== TRAF3IP1 (TRAF3-interacting protein 1), Homo sapiens [Q8TDR0] ==

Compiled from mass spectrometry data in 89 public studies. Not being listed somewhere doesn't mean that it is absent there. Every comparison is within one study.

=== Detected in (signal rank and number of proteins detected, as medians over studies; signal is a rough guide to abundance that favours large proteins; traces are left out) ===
• colon organoids — rank 700 of 7500 (1 study)
• nasal epithelium ALI culture — rank 1100 of 4300 (1 study)
• nasal epithelium ALI culture (Homo sapiens with Severe acute respiratory syndrome coronavirus 2) — rank 1200 of 4300 (1 study)
• colon goblet cells — rank 1700 of 6800 (1 study)
• transplanted colon organoids — rank 1800 of 6700 (1 study)
• colon cancer cells — rank 2100 of 6100 (1 study)
• SW620 cells — rank 2300 of 6500 (1 study)
• HEK293 Flp-In cells — rank 2700 of 8400 (1 study)
• air-liquid interface bronchial epithelial cultures (Homo sapiens with Rhinovirus C) — rank 1300 of 1900 (1 study)
• bronchoalveolar lavage fluid — rank 2400 of 4600 (1 study)
• soleus muscle — rank 2900 of 5800 (1 study)
• HEK293 cells — rank 3900 of 8200 (3 studies, 3800 to 5700)
• U2OS cells — rank 3900 of 8000 (2 studies, 2700 to 5200)
• sperm — rank 3600 of 6300 (2 studies, 2400 to 4800)
• HEK293T cells — rank 4100 of 7400 (8 studies, middle half 3700 to 4600)
• RKO cells — rank 4000 of 7000 (1 study)
• renal proximal tubular epithelial cells (Homo sapiens with BK polyomavirus) — rank 4000 of 6400 (1 study)
• HAP1 cells — rank 4200 of 7100 (5 studies, 3200 to 5500)
• K562 cells — rank 4400 of 7700 (3 studies, 4100 to 5200)
• iPSC-derived cardiomyocytes — rank 4000 of 6200 (3 studies, 2700 to 7600)
• hTERT RPE-1 cells — rank 4300 of 7100 (1 study)
• T-REx-293 cells — rank 4800 of 8900 (1 study)
• PANC-1 cells — rank 4800 of 8400 (1 study)
• renal proximal tubular epithelial cells — rank 4200 of 6400 (1 study)
• A549 cells — rank 4300 of 6700 (2 studies, 4100 to 4400)
• iPSC-derived neuronal cells — rank 4600 of 7600 (1 study)
• T-ALL cells — rank 4600 of 7500 (1 study)
• induced pluripotent stem cells — rank 4600 of 7100 (1 study)
• Flp-In 293 cells — rank 4800 of 7700 (1 study)
• ARPE-19 cells — rank 5000 of 8300 (1 study)
• A-498 cells — rank 4700 of 7400 (1 study)
• 22Rv1 cells — rank 4800 of 7300 (1 study)
• BT-549 cells — rank 4900 of 7500 (1 study)
• glioblastoma cells — rank 5300 of 8700 (2 studies, 5000 to 5600)
• cultured cancer cells — rank 5300 of 8300 (1 study)
• SH-SY5Y cells — rank 5500 of 9000 (4 studies, 3600 to 6000)
• iPSC-derived astrocytes (Homo sapiens with JC polyomavirus) — rank 5100 of 7600 (1 study)
• mammary xenograft tumor (Homo sapiens with Mus musculus) — rank 5300 of 8300 (1 study)
• foreskin fibroblasts — rank 5000 of 7200 (1 study)
• SEM cells — rank 5400 of 8100 (1 study)
• MCF7 and T47D cells — rank 5100 of 7400 (1 study)
• HMy2.C1R cells — rank 5200 of 7700 (1 study)
• A549 cells (Homo sapiens with Influenza A virus) — rank 5600 of 8600 (1 study)
• iPSC-derived neural cells — rank 5600 of 8300 (1 study)
• kidney tubular epithelial cells — rank 6000 of 9200 (1 study)
• HT-1080 cells — rank 5900 of 8900 (1 study)
• PC-3 cells — rank 6100 of 9000 (1 study)
• KCNR cells — rank 6100 of 8700 (1 study)
• Mast97 cells — rank 6100 of 8700 (1 study)
• 1321N1 cells — rank 7600 of 11000 (1 study)

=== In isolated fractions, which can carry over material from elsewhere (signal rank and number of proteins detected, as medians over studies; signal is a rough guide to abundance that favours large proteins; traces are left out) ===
• ARPE-19 cells, extracellular vesicles — rank 420 of 1700 (1 study)

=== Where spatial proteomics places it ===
• nucleus (UniProt gives cytoplasm and cytoskeleton) — Flp-In 293 cells, CFBE41o- cells

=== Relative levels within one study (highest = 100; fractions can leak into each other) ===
• MOLT-14 cells 100, COG-LL-402h cells 99, MHH-CALL-2 cells 94, RPMI-8402 cells 85, down to TALL-104 cells 35
• fractions of neural stem cells: nucleus 100, cytosol 50, whole 32

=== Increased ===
• BRAF inhibitor-resistant vs sensitive A375 cells, in human A375 melanoma cells: 7.3× (n=3)
• embryoid body differentiation vs undifferentiated stem cells, in embryoid bodies differentiated from human H9 embryonic stem cells vs human H9 embryonic stem cells: 1.4× (n=3)
• doxycycline-induced EWSR1-FLI1 knockdown vs untreated, in human EW-22 Ewing sarcoma cells with doxycycline-inducible EWSR1-FLI1 shRNA: 4.1× (n=3)
• iPSC 201B7 vs parental dermal fibroblasts, in human induced pluripotent stem cells 201B7 vs human dermal fibroblasts HDF1388 in culture: 2.1× (n=3)
• 3 nM carfilzomib (16 h) vs DMSO, in human OPM2 multiple myeloma cells: 1.5× (n=3)
• 10 µM TBBPA vs DMSO (8 days), in in vitro differentiated human SGBS adipocytes: 1.6× (n=4)

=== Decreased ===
• term vs second trimester gestation, in extracellular vesicles isolated from human amniotic fluid: 4.3× (n=6)
• STIL vs FOXJ1-negative epithelium, in laser-microdissected epithelial cells from human fallopian tube lesions and high-grade serous carcinoma: 2.4× (n=8)
• p53 signature vs FOXJ1-negative epithelium, in laser-microdissected epithelial cells from human fallopian tube lesions and high-grade serous carcinoma: 2.4× (n=5)
• invasive carcinoma vs FOXJ1-negative epithelium, in laser-microdissected epithelial cells from human fallopian tube lesions and high-grade serous carcinoma: 3.4× (n=6)
• chronic heat stress 39 °C for 4 days vs 37 °C, Hsp90α knockout, in human HEK293T cells: 1.6× (n=3)
• chronic heat stress 39 °C for 4 days vs 37 °C, Hsp90β knockout, in human HEK293T cells: 1.6× (n=3)
• Inflachromene (5 days) vs untreated, in proliferative early-passage human IMR90 lung fibroblasts: 1.6× (n=3)
• day 1 vs day 0 of neuronal differentiation, in H9 human embryonic stem cells differentiating into induced neurons by NGN2 induction: 1.4× (n=2)
• day 2 vs day 0 of neuronal differentiation, in H9 human embryonic stem cells differentiating into induced neurons by NGN2 induction: 1.6× (n=2)
• day 4 vs day 0 of neuronal differentiation, in H9 human embryonic stem cells differentiating into induced neurons by NGN2 induction: 1.3× (n=2)
• day 8 vs day 0 of neuronal differentiation, in H9 human embryonic stem cells differentiating into induced neurons by NGN2 induction: 1.5× (n=2)
• day 60 vs day 5 of maturation, cTnC D65A mutant, in human iPSC-derived cardiomyocytes: 2.3× (n=3)
• HSV-1 (MOI 0.1, 5 days) vs mock infection, in human iPSC-derived (KOLF2.1J) neurons differentiated for 21 days: 1.7× (n=3)
• HSV-1 (MOI 1, 5 days) vs mock infection, in human iPSC-derived (KOLF2.1J) neurons differentiated for 21 days: 2.1× (n=3)
• tamoxifen-resistant (TAMR) vs parental, both serum-starved and unstimulated, in human MCF7 breast cancer cells: 1.6× (n=3)

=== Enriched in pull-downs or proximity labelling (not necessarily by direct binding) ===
• nanoparticle set A enrichment vs no nanoparticles, in human cerebrospinal fluid peptides in the flow-through of mixed-mode anion exchange glycopeptide enrichment: quantified only in Nanoparticle A (n=2)
• K57A-Rlig1 pull-down vs bead control, unstressed cells, in pull-downs with recombinant K57A-Rlig1 from lysates of human HEK293 Rlig1-knockout cells vs pull-downs with beads alone from lysates of human HEK293 Rlig1-knockout cells: 4.1× (n=3)
• K57A-Rlig1 pull-down vs bead control, menadione-treated cells, in pull-downs with recombinant K57A-Rlig1 from lysates of human HEK293 Rlig1-knockout cells vs pull-downs with beads alone from lysates of human HEK293 Rlig1-knockout cells: 4.6× (n=3)
• PSMA4-BirA* pull-down vs BirA* alone, in streptavidin pull-downs from human HEK293T (Flp-In T-REx 293) cells with tetracycline-induced expression of the biotin ligase BirA*, grown with biotin: 5.8× (n=4)
• PSMC2-BirA* pull-down vs BirA* alone, in streptavidin pull-downs from human HEK293T (Flp-In T-REx 293) cells with tetracycline-induced expression of the biotin ligase BirA*, grown with biotin: 9× (n=4)
• FLAG-TTC30A pull-down vs untagged Cas9 control pull-down, in anti-FLAG pull-downs from human HEK293T cells: quantified only in FLAG-TTC30A (n=6)
• FLAG-TTC30B pull-down vs untagged Cas9 control pull-down, in anti-FLAG pull-downs from human HEK293T cells: quantified only in FLAG-TTC30B (n=6)
• FLAG-TTC30A pull-down vs untagged control, in anti-FLAG pull-downs from human HEK293T cells, serum starved for 16 h: quantified only in FLAG-TTC30A (n=6)
• FLAG-TTC30B pull-down vs untagged control, in anti-FLAG pull-downs from human HEK293T cells, serum starved for 16 h: quantified only in FLAG-TTC30B (n=6)
• LCA5 pull-down vs RAF1 control pull-down, in Cas9 control cells, in Strep/FLAG-tag pull-downs from human HEK293T cells: 310× (n=4)
• IFT88 pull-down vs RAF1 control pull-down, in Cas9 control cells, in Strep/FLAG-tag pull-downs from human HEK293T cells: 7× (n=4); this study has 3 more such comparisons
• GFP-WDR34 wild type pull-down vs GFP alone, in GFP-trap pull-downs from human RPE1 WDR34-knockout cells stably expressing GFP-tagged proteins, after DSP cross-linking: 2.9× (n=3)

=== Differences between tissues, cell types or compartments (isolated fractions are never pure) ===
• FOXJ1-positive vs FOXJ1-negative epithelium, in laser-microdissected epithelial cells from human fallopian tube lesions and high-grade serous carcinoma: 3× higher (n=25)
• nucleus vs whole cell input, in human neural stem cells: 2.7× higher (n=4)
• nucleus vs cytosol, in human neural stem cells: 2× higher (n=4)

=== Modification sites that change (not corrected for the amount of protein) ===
• S146 phosphorylation (Q8TDR0): vvDD-IL2 vaccinia virus infection vs mock, in human PANC-1 pancreatic carcinoma cells: 1.7× higher (n=4)
• S476 phosphorylation (Q8TDR0): brigatinib (2.5 µM, 24 h) vs untreated, in human OVCAR-8 ovarian cancer cells: 1.9× lower (n=3)
• S476 phosphorylation (Q8TDR0): 2 µM rosiglitazone vs solvent control, in differentiated human SGBS adipocytes at day 12: 2.1× lower (n=4)
• S476 phosphorylation (Q8TDR0): 4 days vs 0 min of differentiation, in human pluripotent stem cells differentiating into cerebral organoids: 1.4× higher (n=4)